Cricetulus griseus Epb41l2 Band 4.1-like protein 2

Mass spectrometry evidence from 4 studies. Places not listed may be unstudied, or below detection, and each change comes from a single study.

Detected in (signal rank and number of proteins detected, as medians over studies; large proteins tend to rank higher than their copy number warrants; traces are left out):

  CHO-K1GS cells	no. 280 of 4700 (1 study)
  CHO-K1 cells	no. 860 of 4400 (3 studies, 240 to 1100)

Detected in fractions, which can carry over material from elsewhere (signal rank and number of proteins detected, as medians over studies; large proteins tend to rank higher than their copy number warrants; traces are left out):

  CHO-K1 cells, microvesicles	no. 57 of 300 (1 study)

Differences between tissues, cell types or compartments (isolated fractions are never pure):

  Cricetulus griseus CHO-K1 cells | small extracellular vesicles vs microvesicles, late death phase | quantified only in MV late death (n=2)
  Cricetulus griseus CHO-K1 cells | small extracellular vesicles vs soluble host cell protein, late death phase | quantified only in HCP late death (n=2)